## XP_020926795.1 (60S ribosomal protein L7a), Sus scrofa

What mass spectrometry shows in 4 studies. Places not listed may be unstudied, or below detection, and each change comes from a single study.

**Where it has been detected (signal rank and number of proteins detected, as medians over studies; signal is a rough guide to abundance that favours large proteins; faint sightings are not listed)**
  muscle satellite cells: no. 100 of 2700 (1 study)
  mandibular alveolar bone: no. 58 of 400 (1 study)
  maxillary alveolar bone: no. 67 of 430 (1 study)
  skeletal muscle (thigh): no. 270 of 1700 (1 study)
  skeletal muscle (upper arm): no. 270 of 1600 (1 study)
  skeletal muscle: no. 460 of 1800 (2 studies, 340 to 570)
  triceps brachii muscle: no. 380 of 950 (1 study)
  biceps femoris muscle: no. 380 of 910 (1 study)
  heart: no. 740 of 1300 (2 studies, 610 to 860)